## Protein trichome birefringence-like 35 (TBL35), Arabidopsis thaliana

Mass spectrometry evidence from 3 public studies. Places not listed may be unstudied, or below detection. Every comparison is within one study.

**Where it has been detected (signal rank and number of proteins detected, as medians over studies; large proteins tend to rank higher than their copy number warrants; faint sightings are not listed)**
root  no. 3000 of 7100 (2 studies, 1100 to 4800)

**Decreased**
imbibed (48 h) vs after-ripened seeds, monosomal fraction, in seeds of Arabidopsis thaliana accession Col-0: 4× (n=3)
imbibed (48 h) vs after-ripened seeds, monosomal fraction, in seeds of Arabidopsis thaliana accession Cvi-0: quantified only in Cvi AR mono (n=3)